# TG 18:1_18:2_23:0

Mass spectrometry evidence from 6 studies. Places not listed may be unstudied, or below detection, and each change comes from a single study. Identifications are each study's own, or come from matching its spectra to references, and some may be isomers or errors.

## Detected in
- liver (Mus musculus) | 2 studies
- skeletal muscle (Danio rerio) | 1 study
- white adipose tissue (Homo sapiens) | 1 study
- blood plasma (Mus musculus) | 1 study
- liver tumor (Mus musculus) | 1 study
- perigonadal white adipose tissue (Mus musculus) | 1 study

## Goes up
- hepatocyte-specific Fitm2 knockout vs floxed control [liver of chow-fed mice]: 1.6-fold (n=5)

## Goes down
- lauric acid-rich diet vs normal chow, both with vehicle [plasma of female mice with experimental autoimmune encephalomyelitis]: 4.2-fold (n=9)